## GSK3 (Glycogen Synthase Kinase 3___(1 of 1) K03083 - glycogen synthase kinase 3 beta (GSK3B)), Chlamydomonas reinhardtii [CHLRE_12g511850v5]

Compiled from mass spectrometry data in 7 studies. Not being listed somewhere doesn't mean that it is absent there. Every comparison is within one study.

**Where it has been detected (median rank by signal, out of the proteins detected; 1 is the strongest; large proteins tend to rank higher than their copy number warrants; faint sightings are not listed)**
- cultured cells — rank 910 of 2400 (6 studies, 440 to 1100)

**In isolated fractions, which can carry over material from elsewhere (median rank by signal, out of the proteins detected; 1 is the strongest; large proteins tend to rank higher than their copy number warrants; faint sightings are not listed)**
- flagella, membrane and matrix — rank 140 of 560 (1 study)
- cilia — rank 220 of 940 (1 study)